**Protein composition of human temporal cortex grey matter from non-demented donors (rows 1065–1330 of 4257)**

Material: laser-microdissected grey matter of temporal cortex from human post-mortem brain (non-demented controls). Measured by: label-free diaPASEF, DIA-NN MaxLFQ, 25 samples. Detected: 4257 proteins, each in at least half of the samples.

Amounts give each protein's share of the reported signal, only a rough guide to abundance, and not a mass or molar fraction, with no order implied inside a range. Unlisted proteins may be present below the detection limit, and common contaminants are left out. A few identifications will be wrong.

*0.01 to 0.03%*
gene,protein_id,name
A2M,P01023,Alpha-2-macroglobulin
ABHD10,Q9NUJ1,"Palmitoyl-protein thioesterase ABHD10, mitochondrial"
ABLIM1,O14639,Actin-binding LIM protein 1
ACADVL,P49748,"Very long-chain specific acyl-CoA dehydrogenase, mitochondrial"
ACOT1,Q86TX2,Acyl-coenzyme A thioesterase 1
ACSL3,O95573,Fatty acid CoA ligase Acsl3
ACSS1,Q9NUB1,"Acetyl-coenzyme A synthetase 2-like, mitochondrial"
ACTR3B,Q9P1U1,Actin-related protein 3B
ACYP1,P07311,Acylphosphatase-1
ADAM10,O14672,Disintegrin and metalloproteinase domain-containing protein 10
ADH5,P11766,Alcohol dehydrogenase class-3
AGL,P35573,Glycogen debranching enzyme
AHCYL1,O43865,S-adenosylhomocysteine hydrolase-like protein 1
AIFM1,O95831,"Apoptosis-inducing factor 1, mitochondrial"
AIP,O00170,AH receptor-interacting protein
AKAP12,Q02952,A-kinase anchor protein 12
AKR1A1,P14550,Aldo-keto reductase family 1 member A1
ALDH7A1,P49419,Alpha-aminoadipic semialdehyde dehydrogenase
AMPD2,Q01433,AMP deaminase 2
ANXA7,P20073,Annexin A7
API5,Q9BZZ5,Apoptosis inhibitor 5
APOA1,P02647,Apolipoprotein A-I
APP,P05067,Amyloid-beta precursor protein
ATCAY,Q86WG3,Caytaxin
ATG7,O95352,Ubiquitin-like modifier-activating enzyme ATG7
ATP1B3,P54709,Sodium/potassium-transporting ATPase subunit beta-3
BAG6,P46379,Large proline-rich protein BAG6
BSDC1,Q9NW68,BSD domain-containing protein 1
CAMKK1,Q8N5S9,Calcium/calmodulin-dependent protein kinase kinase 1
CAMKK2,Q96RR4,Calcium/calmodulin-dependent protein kinase kinase 2
CAPNS1,P04632,Calpain small subunit 1
CCNY,Q8ND76,Cyclin-Y
CDH2,P19022,Cadherin-2
CIT,O14578,Citron Rho-interacting kinase
CKAP4,Q07065,Cytoskeleton-associated protein 4
CLIP2,Q9UDT6,CAP-Gly domain-containing linker protein 2
CLMN,Q96JQ2,Calmin
CLVS2,Q5SYC1,Clavesin-2
CNTN2,Q02246,Contactin-2
COL4A2,P08572,Collagen alpha-2(IV) chain
COPS3,Q9UNS2,COP9 signalosome complex subunit 3
COQ9,O75208,"Ubiquinone biosynthesis protein COQ9, mitochondrial"
CPE,P16870,Carboxypeptidase E
CRAT,P43155,Carnitine O-acetyltransferase
CRYZ,Q08257,Quinone oxidoreductase
CSNK2A2,P19784,Casein kinase II subunit alpha'
CSTB,P04080,Cystatin-B
CYBRD1,Q53TN4,Plasma membrane ascorbate-dependent reductase CYBRD1
DCTN4,Q9UJW0,Dynactin subunit 4
DLGAP3,O95886,Disks large-associated protein 3
DNAJA2,O60884,DnaJ homolog subfamily A member 2
DNAJA3,Q96EY1,"DnaJ homolog subfamily A member 3, mitochondrial"
EFR3B,Q9Y2G0,Protein EFR3 homolog B
EIF3A,Q14152,Eukaryotic translation initiation factor 3 subunit A
EPHB2,P29323,Ephrin type-B receptor 2
EPN1,Q9Y6I3,Epsin-1
EPRS1,P07814,Bifunctional glutamate/proline--tRNA ligase
ERP44,Q9BS26,Endoplasmic reticulum resident protein 44
ESYT1,Q9BSJ8,Extended synaptotagmin-1
ETFDH,Q16134,"Electron transfer flavoprotein-ubiquinone oxidoreductase, mitochondrial"
EXOC4,Q96A65,Exocyst complex component 4
EZR,P15311,Ezrin
FARP1,Q9Y4F1,"FERM, ARHGEF and pleckstrin domain-containing protein 1"
FGB,P02675,Fibrinogen beta chain
FKBP8,Q14318,Peptidyl-prolyl cis-trans isomerase FKBP8
FMNL2,Q96PY5,Formin-like protein 2
FTL,P02792,Ferritin light chain
GABRB2,P47870,Gamma-aminobutyric acid receptor subunit beta-2
GAK,O14976,Cyclin-G-associated kinase
GATD3,P0DPI2,"Glutamine amidotransferase-like class 1 domain-containing protein 3, mitochondrial"
GOLGA2,Q08379,Golgin subfamily A member 2
GPHN,Q9NQX3,Gephyrin
GPR158,Q5T848,Metabotropic glycine receptor
GPRIN1,Q7Z2K8,G protein-regulated inducer of neurite outgrowth 1
GPX4,P36969,Phospholipid hydroperoxide glutathione peroxidase GPX4
GRIA1,P42261,Glutamate receptor 1
GSK3A,P49840,Glycogen synthase kinase-3 alpha
GUCY1B1,Q02153,Guanylate cyclase soluble subunit beta-1
GUK1,Q16774,Guanylate kinase
HADH,Q16836,"Hydroxyacyl-coenzyme A dehydrogenase, mitochondrial"
HNRNPR,O43390,Heterogeneous nuclear ribonucleoprotein R
HOMER1,Q86YM7,Homer protein homolog 1
HSDL2,Q6YN16,Hydroxysteroid dehydrogenase-like protein 2
IGHG1,P01857,Immunoglobulin heavy constant gamma 1
IGLON5,A6NGN9,IgLON family member 5
ILF2,Q12905,Interleukin enhancer-binding factor 2
ITGAV,P06756,Integrin alpha-V
ITPKA,P23677,Inositol-trisphosphate 3-kinase A
ITSN1,Q15811,Intersectin-1
KCNMA1,Q12791,Calcium-activated potassium channel subunit alpha-1
KCTD12,Q96CX2,BTB/POZ domain-containing protein KCTD12
KIF5B,P33176,Kinesin-1 heavy chain
KYAT3,Q6YP21,Kynurenine--oxoglutarate transaminase 3
LAMB2,P55268,Laminin subunit beta-2
LAMTOR1,Q6IAA8,Ragulator complex protein LAMTOR1
LANCL2,Q9NS86,LanC-like protein 2
LARP1,Q6PKG0,La-related protein 1
LGI1,O95970,Leucine-rich glioma-inactivated protein 1
LMNA,P02545,Prelamin-A/C
LRRC59,Q96AG4,Leucine-rich repeat-containing protein 59
MACROH2A1,O75367,Core histone macro-H2A.1
MAPK10,P53779,Mitogen-activated protein kinase 10
MAT2B,Q9NZL9,Methionine adenosyltransferase 2 subunit beta
MATR3,P43243,Matrin-3
MCU,Q8NE86,"Calcium uniporter protein, mitochondrial"
ME1,P48163,NADP-dependent malic enzyme
MINK1,Q8N4C8,Misshapen-like kinase 1
MLC1,Q15049,Membrane protein MLC1
MT-ND2,P03891,NADH-ubiquinone oxidoreductase chain 2
MTCL3,Q5TF21,Microtubule cross-linking factor 3
MTX3,Q5HYI7,Metaxin-3
NCS1,P62166,Neuronal calcium sensor 1
NDRG1,Q92597,Protein NDRG1
NGEF,Q8N5V2,Ephexin-1
NRAS/HRAS,P01111,GTPase NRas
NRBP1,Q9UHY1,Nuclear receptor-binding protein
NSFL1C,Q9UNZ2,NSFL1 cofactor p47
NT5E,P21589,5'-nucleotidase
PABPC1,P11940,Polyadenylate-binding protein 1
PADI2,Q9Y2J8,Protein-arginine deiminase type-2
PAICS,P22234,Bifunctional phosphoribosylaminoimidazole carboxylase/phosphoribosylaminoimidazole succinocarboxamide synthetase
PARP1,P09874,Poly [ADP-ribose] polymerase 1
PCCA,P05165,"Propionyl-CoA carboxylase alpha chain, mitochondrial"
PCYOX1L,Q8NBM8,Prenylcysteine oxidase 1-like
PCYT2,Q99447,Ethanolamine-phosphate cytidylyltransferase
PGAM1,P18669,Phosphoglycerate mutase 1
PHYHIPL,Q96FC7,Phytanoyl-CoA hydroxylase-interacting protein-like
PKP4,Q99569,Plakophilin-4
POR,P16435,NADPH--cytochrome P450 reductase
PPIB,P23284,Peptidyl-prolyl cis-trans isomerase B
PPP1R12A,O14974,Protein phosphatase 1 regulatory subunit 12A
PPP2R2A,P63151,Serine/threonine-protein phosphatase 2A 55 kDa regulatory subunit B alpha isoform
PSMC4,P43686,26S proteasome regulatory subunit 6B
PSMC5,P62195,26S proteasome regulatory subunit 8
RAB15,P59190,Ras-related protein Rab-15
RAB1B,Q9H0U4,Ras-related protein Rab-1B
RAB3GAP2,Q9H2M9,Rab3 GTPase-activating protein non-catalytic subunit
RACK1,P63244,Small ribosomal subunit protein RACK1
RAF1/ARAF/BRAF,P04049,RAF proto-oncogene serine/threonine-protein kinase
RANGAP1,P46060,Ran GTPase-activating protein 1
RAP2B,P61225,Ras-related protein Rap-2b
RCN2,Q14257,Reticulocalbin-2
RPL12,P30050,Large ribosomal subunit protein uL11
RPL18,Q07020,Large ribosomal subunit protein eL18
RPL3,P39023,Large ribosomal subunit protein uL3
RPS6KA2,Q15349,Ribosomal protein S6 kinase alpha-2
RRAGA,Q7L523,Ras-related GTP-binding protein A
RUNDC3A,Q59EK9,RUN domain-containing protein 3A
RUSF1,Q96GQ5,RUS family member 1
SARS1,P49591,"Serine--tRNA ligase, cytoplasmic"
SCAMP3,O14828,Secretory carrier-associated membrane protein 3
SEC24C,P53992,Protein transport protein Sec24C
SERPINB9,P50453,Serpin B9
SLC12A2,P55011,Solute carrier family 12 member 2
SLC17A6,Q9P2U8,Vesicular glutamate transporter 2
SLC44A1,Q8WWI5,Choline transporter-like protein 1
SLC4A10,Q6U841,Sodium-driven chloride bicarbonate exchanger
SNCG,O76070,Gamma-synuclein
SNX1,Q13596,Sorting nexin-1
SNX12,Q9UMY4,Sorting nexin-12
SNX4,O95219,Sorting nexin-4
SNX5,Q9Y5X3,Sorting nexin-5
SPTBN4,Q9H254,"Spectrin beta chain, non-erythrocytic 4"
SSBP1,Q04837,"Single-stranded DNA-binding protein, mitochondrial"
SYNCRIP,O60506,Heterogeneous nuclear ribonucleoprotein Q
TK2,O00142,"Thymidine kinase 2, mitochondrial"
TMEM126A,Q9H061,Transmembrane protein 126A
TMEM163,Q8TC26,Transmembrane protein 163
TOLLIP,Q9H0E2,Toll-interacting protein
TOMM40,O96008,Mitochondrial import receptor subunit TOM40 homolog
TPP1,O14773,Tripeptidyl-peptidase 1
TRIM3,O75382,Tripartite motif-containing protein 3
UBA6,A0AVT1,Ubiquitin-like modifier-activating enzyme 6
UBE2V1,Q13404,Ubiquitin-conjugating enzyme E2 variant 1
UBQLN4/UBQLN1,Q9NRR5,Ubiquilin-4
UFL1,O94874,E3 UFM1-protein ligase 1
UNC13A,Q9UPW8,Protein unc-13 homolog A
UQCRQ,O14949,Cytochrome b-c1 complex subunit 8
USP12/USP46,O75317,Ubiquitin carboxyl-terminal hydrolase 12
VARS1,P26640,Valine--tRNA ligase
VPS4A,Q9UN37,Vacuolar protein sorting-associated protein 4A
VPS51,Q9UID3,Vacuolar protein sorting-associated protein 51 homolog
WFS1,O76024,Wolframin
XPO1,O14980,Exportin-1
XPO7,Q9UIA9,Exportin-7

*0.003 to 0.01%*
gene,protein_id,description
AARSD1,Q9BTE6,Alanyl-tRNA editing protein Aarsd1
AASDHPPT,Q9NRN7,L-aminoadipate-semialdehyde dehydrogenase-phosphopantetheinyl transferase
ADGRL1,O94910,Adhesion G protein-coupled receptor L1
AHCY,P23526,Adenosylhomocysteinase
AHNAK,Q09666,Neuroblast differentiation-associated protein AHNAK
AKR7A2,O43488,Aflatoxin B1 aldehyde reductase member 2
ANKMY2,Q8IV38,Ankyrin repeat and MYND domain-containing protein 2
ANP32A,P39687,Acidic leucine-rich nuclear phosphoprotein 32 family member A
AP3S1,Q92572,AP-3 complex subunit sigma-1
BASP1,P80723,Brain acid soluble protein 1
BLVRB,P30043,Flavin reductase (NADPH)
CACNB3,P54284,Voltage-dependent L-type calcium channel subunit beta-3
CFL2,Q9Y281,Cofilin-2
CLDN11,O75508,Claudin-11
CMAS,Q8NFW8,N-acylneuraminate cytidylyltransferase
CSNK2A1,P68400,Casein kinase II subunit alpha
CSPG5,O95196,Chondroitin sulfate proteoglycan 5
CYRIA,Q9H0Q0,CYFIP-related Rac1 interactor A
DCXR,Q7Z4W1,L-xylulose reductase
DDX39B,Q13838,Spliceosome RNA helicase DDX39B
DTNA,Q9Y4J8,Dystrobrevin alpha
EEA1,Q15075,Early endosome antigen 1
EIF3C,Q99613,Eukaryotic translation initiation factor 3 subunit C
FAM210A,Q96ND0,Protein FAM210A
FBXL18,Q96ME1,F-box/LRR-repeat protein 18
FBXO2,Q9UK22,F-box only protein 2
FKBP1A,P62942,Peptidyl-prolyl cis-trans isomerase FKBP1A
FKBP2,P26885,Peptidyl-prolyl cis-trans isomerase FKBP2
GABRG2,P18507,Gamma-aminobutyric acid receptor subunit gamma-2
GALK1,P51570,Galactokinase
GK,P32189,Glycerol kinase
GPC1,P35052,Glypican-1
HARS1,P12081,"Histidine--tRNA ligase, cytoplasmic"
HMOX2,P30519,Heme oxygenase 2
HNRNPA0,Q13151,Heterogeneous nuclear ribonucleoprotein A0
HSDL1,Q3SXM5,Inactive hydroxysteroid dehydrogenase-like protein 1
KCTD16,Q68DU8,BTB/POZ domain-containing protein KCTD16
KHDRBS1,Q07666,"KH domain-containing, RNA-binding, signal transduction-associated protein 1"
LARS1,Q9P2J5,"Leucine--tRNA ligase, cytoplasmic"
LLGL1,Q15334,Lethal(2) giant larvae protein homolog 1
LMAN2,Q12907,Vesicular integral-membrane protein VIP36
MAP4,P27816,Microtubule-associated protein 4
MGLL,Q99685,Monoglyceride lipase
MLF2,Q15773,Myeloid leukemia factor 2
NAMPT,P43490,Nicotinamide phosphoribosyltransferase
NCSTN,Q92542,Nicastrin
NDUFA5,Q16718,NADH dehydrogenase [ubiquinone] 1 alpha subcomplex subunit 5
NUDT3,O95989,Diphosphoinositol polyphosphate phosphohydrolase 1
NUMBL,Q9Y6R0,Numb-like protein
PALM2AKAP2,Q9Y2D5,PALM2-AKAP2 fusion protein
PDCD10,Q9BUL8,Programmed cell death protein 10
PGRMC2,O15173,Membrane-associated progesterone receptor component 2
PPFIA2,O75334,Liprin-alpha-2
PPP1CB,P62140,Serine/threonine-protein phosphatase PP1-beta catalytic subunit
PRKDC,P78527,DNA-dependent protein kinase catalytic subunit
PTGES2,Q9H7Z7,Prostaglandin E synthase 2
RAB12,Q6IQ22,Ras-related protein Rab-12
RABIF,P47224,Guanine nucleotide exchange factor MSS4
RASAL1,O95294,RasGAP-activating-like protein 1
RDH14,Q9HBH5,Retinol dehydrogenase 14
RPL14,P50914,Large ribosomal subunit protein eL14
RPS4X,P62701,"Small ribosomal subunit protein eS4, X isoform"
RYR2,Q92736,Ryanodine receptor 2
SBDS,Q9Y3A5,Ribosome maturation protein SBDS
SDR39U1,Q9NRG7,Epimerase family protein SDR39U1
SERPINB6,P35237,Serpin B6
SH3GLB1,Q9Y371,Endophilin-B1
SHTN1,A0MZ66,Shootin-1
SLC25A24,Q6NUK1,Mitochondrial adenyl nucleotide antiporter SLC25A24
SLC6A7,Q99884,Sodium-dependent proline transporter
SRGAP3,O43295,SLIT-ROBO Rho GTPase-activating protein 3
STRAP,Q9Y3F4,Serine-threonine kinase receptor-associated protein
TIMM44,O43615,Mitochondrial import inner membrane translocase subunit TIM44
TMT1A,Q9H8H3,Thiol S-methyltransferase TMT1A
TXNRD1,Q16881,"Thioredoxin reductase 1, cytoplasmic"
USP9Y/USP9X,O00507,Ubiquitin carboxyl-terminal hydrolase 9Y
VAT1,Q99536,Synaptic vesicle membrane protein VAT-1 homolog
VMA21,Q3ZAQ7,Vacuolar ATPase assembly integral membrane protein VMA21
VPS26A,O75436,Vacuolar protein sorting-associated protein 26A
VPS53,Q5VIR6,Vacuolar protein sorting-associated protein 53 homolog
WIPI2,Q9Y4P8,WD repeat domain phosphoinositide-interacting protein 2